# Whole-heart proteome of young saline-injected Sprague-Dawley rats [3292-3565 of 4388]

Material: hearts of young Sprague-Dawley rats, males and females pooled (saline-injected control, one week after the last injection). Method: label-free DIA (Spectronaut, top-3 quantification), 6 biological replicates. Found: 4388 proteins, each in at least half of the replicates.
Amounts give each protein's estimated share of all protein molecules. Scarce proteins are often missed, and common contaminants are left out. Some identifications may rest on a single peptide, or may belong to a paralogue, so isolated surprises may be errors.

3292. Naa10 | 7.2 ppm
3293. Hs1bp3 | 7.2 ppm
3294. F10 | 7.2 ppm
3295. Msrb3 | 7.1 ppm
3296. Cwc15 | 7.1 ppm
3297. Ppp2r5c | 7.1 ppm
3298. Smarcc2 | 7.1 ppm
3299. Fat3 | 7.1 ppm
3300. A2m | 7.1 ppm
3301. Pir | 7.1 ppm
3302. Rbks | 7.1 ppm
3303. Ubxd2 | 7.1 ppm
3304. Slain2 | 7.1 ppm
3305. Smim1 | 7.1 ppm
3306. Gatc | 7.1 ppm
3307. Chmp3 | 7.1 ppm
3308. Nif3l1 | 7.1 ppm
3309. Grb14 | 7.1 ppm
3310. Caskin2 | 7.1 ppm
3311. Akr7a3 | 7 ppm
3312. Ap4s1 | 7 ppm
3313. Tpr | 7 ppm
3314. Gsdmd | 7 ppm
3315. Ankfy1 | 7 ppm
3316. Tpd52 | 7 ppm
3317. Hdac2 | 7 ppm
3318. Slc12a6 | 7 ppm, detected in 5 of 6
3319. Mlf2 | 7 ppm
3320. Micall1 | 7 ppm
3321. Ccdc22 | 7 ppm
3322. Rnmt | 7 ppm
3323. Nt5e | 7 ppm
3324. Tapbp | 7 ppm
3325. Rbbp9 | 7 ppm
3326. Fam234a | 7 ppm
3327. Itgb1bp2 | 7 ppm
3328. Pspc1 | 7 ppm
3329. Gucy1a1 | 7 ppm
3330. Tf | 7 ppm
3331. Dynll1 | 7 ppm
3332. Lrrc20 | 7 ppm
3333. Hm13 | 7 ppm, detected in 5 of 6
3334. Isyna1 | 7 ppm
3335. Emilin1 | 7 ppm
3336. LOC102554102 | 7 ppm, detected in 5 of 6
3337. Slc7a5 | 7 ppm, detected in 5 of 6
3338. Dmac2 | 6.9 ppm
3339. Arhgap5 | 6.9 ppm
3340. Lima1 | 6.9 ppm
3341. Tubal3 | 6.9 ppm, detected in 5 of 6
3342. Aars2 | 6.9 ppm
3343. Ilkap | 6.9 ppm
3344. Gcn1 | 6.9 ppm
3345. Larp1 | 6.9 ppm
3346. Cpsf4 | 6.9 ppm
3347. Gnaq | 6.9 ppm
3348. Ppp6r3 | 6.9 ppm
3349. Cnn2 | 6.9 ppm
3350. Tmem167a | 6.9 ppm
3351. Mark2 | 6.9 ppm
3352. Lcat | 6.9 ppm
3353. Elmo2 | 6.9 ppm
3354. Vps33a | 6.8 ppm
3355. Dcun1d1 | 6.8 ppm
3356. Otulin | 6.8 ppm
3357. Tmem143 | 6.8 ppm
3358. Abr | 6.8 ppm
3359. Elp1 | 6.8 ppm
3360. Mrpl40 | 6.8 ppm
3361. Nt5c | 6.8 ppm, detected in 5 of 6
3362. Pald1 | 6.8 ppm
3363. Gosr2 | 6.8 ppm
3364. Prpf6 | 6.8 ppm
3365. Numb | 6.8 ppm, detected in 5 of 6
3366. Ankmy2 | 6.8 ppm
3367. Tmed7 | 6.8 ppm
3368. Lsp1 | 6.8 ppm
3369. Vps26c | 6.8 ppm
3370. Cdk5 | 6.7 ppm
3371. C1qa | 6.7 ppm
3372. Fto | 6.7 ppm
3373. Tra2b | 6.7 ppm
3374. Nup54 | 6.7 ppm
3375. Hnrnpll | 6.7 ppm
3376. Slc30a9 | 6.7 ppm
3377. Acss3 | 6.7 ppm
3378. Vat1l | 6.7 ppm
3379. Ttll12 | 6.7 ppm
3380. Armc8 | 6.6 ppm
3381. Pkia | 6.6 ppm
3382. Acbd6 | 6.6 ppm
3383. Arhgap23 | 6.6 ppm
3384. Kcmf1 | 6.6 ppm, detected in 5 of 6
3385. Mrpl53 | 6.6 ppm
3386. Pdcd4 | 6.6 ppm
3387. Arhgap21 | 6.6 ppm
3388. Zfr | 6.6 ppm
3389. C1qc | 6.6 ppm, detected in 5 of 6
3390. Npl | 6.6 ppm
3391. Mtif2 | 6.6 ppm
3392. Cnp | 6.6 ppm
3393. Nup43 | 6.6 ppm
3394. Ythdf1 | 6.5 ppm, detected in 5 of 6
3395. Eif2a | 6.5 ppm
3396. Tbc1d10b | 6.5 ppm
3397. Rpp30 | 6.5 ppm
3398. Mlec | 6.5 ppm
3399. Csk | 6.5 ppm
3400. Sacm1l | 6.5 ppm
3401. Ppp6r1 | 6.5 ppm
3402. Map2 | 6.5 ppm
3403. Atp5if1 | 6.5 ppm
3404. Stt3b | 6.5 ppm
3405. Adcy5 | 6.5 ppm, detected in 5 of 6
3406. Rnase4 | 6.5 ppm
3407. Ablim2 | 6.5 ppm
3408. Dnajc28 | 6.5 ppm
3409. Grn | 6.5 ppm
3410. Sbspon | 6.5 ppm
3411. Tp53rkb | 6.4 ppm
3412. LOC100911572 | 6.4 ppm
3413. Gatad2b | 6.4 ppm
3414. Tnni3k | 6.4 ppm
3415. Hspa4l | 6.4 ppm
3416. Eif4e3 | 6.4 ppm
3417. D4A4L6 | 6.4 ppm
3418. Smu1 | 6.4 ppm
3419. Ngly1 | 6.4 ppm, detected in 4 of 6
3420. Itgav | 6.4 ppm
3421. Snrnp40 | 6.4 ppm
3422. Manba | 6.4 ppm
3423. Sod3 | 6.4 ppm
3424. Nsun2 | 6.4 ppm
3425. Ap3m2 | 6.4 ppm
3426. Ndufaf6 | 6.4 ppm
3427. Renbp | 6.4 ppm
3428. Gsta6 | 6.4 ppm
3429. Adprh | 6.4 ppm
3430. Dera | 6.3 ppm
3431. Igbp1 | 6.3 ppm
3432. Prpf4b | 6.3 ppm
3433. Itga2b | 6.3 ppm
3434. Necap1 | 6.3 ppm, detected in 5 of 6
3435. Syap1 | 6.3 ppm
3436. Slc25a21 | 6.3 ppm
3437. Nrbp2 | 6.3 ppm, detected in 5 of 6
3438. Setd3 | 6.3 ppm
3439. Trmt1 | 6.3 ppm
3440. Tbc1d9b | 6.3 ppm
3441. Gnl1 | 6.3 ppm
3442. Dcaf11 | 6.3 ppm
3443. Eif5b | 6.3 ppm
3444. Cd2ap | 6.3 ppm
3445. Pef1 | 6.2 ppm
3446. Fasn | 6.2 ppm
3447. Coro7 | 6.2 ppm
3448. Glipr2 | 6.2 ppm
3449. Dpm1 | 6.2 ppm
3450. Echdc1 | 6.2 ppm
3451. Ilvbl | 6.2 ppm
3452. Prrc2a | 6.2 ppm
3453. Eri3 | 6.2 ppm
3454. Anks1a | 6.2 ppm
3455. Arglu1 | 6.2 ppm
3456. Apmap | 6.2 ppm
3457. Rpa1 | 6.1 ppm
3458. Mmgt1 | 6.1 ppm
3459. Selenom | 6.1 ppm
3460. Plcb3 | 6.1 ppm, detected in 4 of 6
3461. Ssr1 | 6.1 ppm
3462. Ciao1 | 6.1 ppm
3463. Rbx1 | 6.1 ppm
3464. Lyz1 | 6.1 ppm, detected in 4 of 6
3465. Tmem38a | 6.1 ppm
3466. Carm1 | 6.1 ppm
3467. Elp4 | 6.1 ppm
3468. Nefm | 6.1 ppm
3469. Srp72 | 6.1 ppm
3470. Txndc9 | 6 ppm, detected in 3 of 6
3471. Cpne1 | 6 ppm, detected in 5 of 6
3472. Spcs2 | 6 ppm
3473. Dbn1 | 6 ppm
3474. Lamtor5 | 6 ppm
3475. Plcg1 | 6 ppm
3476. Nova2 | 6 ppm
3477. Klc2 | 6 ppm
3478. Vps37c | 6 ppm
3479. Gna13 | 6 ppm
3480. Ppp2r5b | 6 ppm
3481. Lsm14a | 6 ppm
3482. Plekho2 | 6 ppm
3483. RGD1560212 | 6 ppm
3484. Ppp1r12c | 6 ppm
3485. Trir | 6 ppm
3486. Mars2 | 6 ppm, detected in 5 of 6
3487. Ublcp1 | 6 ppm
3488. Apcs | 6 ppm
3489. Rufy1 | 6 ppm
3490. Sec24a | 6 ppm, detected in 5 of 6
3491. Ppp6c | 6 ppm
3492. Map1s | 6 ppm
3493. Crnkl1 | 6 ppm, detected in 5 of 6
3494. Mfap1a | 6 ppm
3495. Niban2 | 6 ppm
3496. Ddx3y | 5.9 ppm
3497. Commd8 | 5.9 ppm
3498. Armc6 | 5.9 ppm
3499. Fkbp9 | 5.9 ppm, detected in 4 of 6
3500. Pdxdc1 | 5.9 ppm
3501. Sh3gl1 | 5.9 ppm, detected in 4 of 6
3502. Csnk1d | 5.9 ppm, detected in 3 of 6
3503. Mocs2 | 5.9 ppm
3504. Snap23 | 5.9 ppm
3505. Arhgef1 | 5.9 ppm
3506. Dffa | 5.9 ppm
3507. Zbtb20 | 5.9 ppm
3508. Mrps2 | 5.9 ppm
3509. Arl6 | 5.9 ppm
3510. Mrpl32 | 5.9 ppm
3511. Gdpd1 | 5.9 ppm
3512. Fyco1 | 5.9 ppm
3513. Crmp1 | 5.9 ppm, detected in 5 of 6
3514. Thnsl1 | 5.9 ppm
3515. Rae1 | 5.9 ppm, detected in 5 of 6
3516. Thoc2 | 5.9 ppm
3517. Acp2 | 5.9 ppm
3518. Gpld1 | 5.9 ppm
3519. Dnajc8 | 5.9 ppm, detected in 5 of 6
3520. Gucy1b1 | 5.8 ppm
3521. Spart | 5.8 ppm
3522. Gnl1 | 5.8 ppm
3523. Sco1 | 5.8 ppm
3524. Naa30 | 5.8 ppm
3525. Glrx2 | 5.8 ppm
3526. Npc2 | 5.8 ppm
3527. Ahdc1 | 5.8 ppm, detected in 4 of 6
3528. Gng10 | 5.8 ppm
3529. Mfn2 | 5.8 ppm
3530. Nck1 | 5.8 ppm
3531. Prtfdc1 | 5.8 ppm
3532. Stx4 | 5.8 ppm
3533. Gca | 5.8 ppm
3534. Nudt16l1 | 5.8 ppm
3535. Tmem43 | 5.8 ppm
3536. Xpo7 | 5.8 ppm
3537. Micu1 | 5.8 ppm
3538. Ncoa5 | 5.8 ppm
3539. Vsnl1 | 5.8 ppm
3540. Dlgap4 | 5.8 ppm
3541. Cbr3 | 5.8 ppm
3542. Mtor | 5.8 ppm
3543. Igfbp7 | 5.8 ppm
3544. Arhgef7 | 5.8 ppm
3545. Prkcb | 5.8 ppm
3546. Stx8 | 5.8 ppm
3547. Fmr1 | 5.7 ppm, detected in 5 of 6
3548. Slc25a40 | 5.7 ppm
3549. Ubqln2 | 5.7 ppm
3550. Mrp63 | 5.7 ppm
3551. Tbcd | 5.7 ppm
3552. Zbtb20 | 5.7 ppm
3553. Sec16a | 5.7 ppm
3554. Mtrex | 5.7 ppm
3555. Tmed1 | 5.7 ppm, detected in 4 of 6
3556. Alkbh7 | 5.7 ppm, detected in 5 of 6
3557. Gtpbp6 | 5.7 ppm
3558. A0A0G2KAE4 | 5.7 ppm
3559. Sestd1 | 5.7 ppm, detected in 5 of 6
3560. Pip4k2a | 5.7 ppm
3561. Ufl1 | 5.7 ppm
3562. Mfap2 | 5.7 ppm
3563. Ppp2cb | 5.7 ppm
3564. Nfkb1 | 5.7 ppm
3565. Rbm17 | 5.6 ppm